# SCO7013 Putative sugar-binding lipoprotein, Streptomyces coelicolor

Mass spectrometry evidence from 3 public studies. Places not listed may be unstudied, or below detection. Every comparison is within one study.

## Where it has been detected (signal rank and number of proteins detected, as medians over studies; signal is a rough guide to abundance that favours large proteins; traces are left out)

- cultured cells | #1000 of 1800 (2 studies, 890 to 1200)

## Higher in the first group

- M1152 vs M145 at 33 h after inoculation [mycelium of Streptomyces coelicolor M1152 from batch fermentations vs mycelium of Streptomyces coelicolor M145 from batch fermentations]: 2.8-fold (n=3)
- strain 2H1I vs wild type [Streptomyces coelicolor colonies grown on SFM agar]: 3.6-fold (n=3)
- strain 8H1B vs wild type [Streptomyces coelicolor colonies grown on SFM agar]: 1.6-fold (n=3)

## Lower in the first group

- 65 h vs 33 h after inoculation (after vs before phosphate depletion) [mycelium of Streptomyces coelicolor M1152 from batch fermentations]: 2-fold (n=3)